Title: pinA Bowman-Birk type proteinase inhibitor A in Oryza sativa [A5HEI2]

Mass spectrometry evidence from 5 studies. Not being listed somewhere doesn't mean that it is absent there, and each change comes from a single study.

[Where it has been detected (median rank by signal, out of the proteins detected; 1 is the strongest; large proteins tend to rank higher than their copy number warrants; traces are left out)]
  seedling — no. 290 of 4200 (1 study)
  leaf (Oryza sativa with Schizotetranychus oryzae) — no. 280 of 510 (1 study)
  seed — no. 1900 of 6000 (1 study)
  leaf — no. 2700 of 7500 (3 studies, 49 to 3000)

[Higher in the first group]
  leaves of greenhouse-grown Oryza sativa cv. Nipponbare plants | Schizotetranychus oryzae infestation vs control | 8.5× (n=3)

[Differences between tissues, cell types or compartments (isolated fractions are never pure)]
  Oryza sativa | seed vs leaf | 1.7× higher (n=3)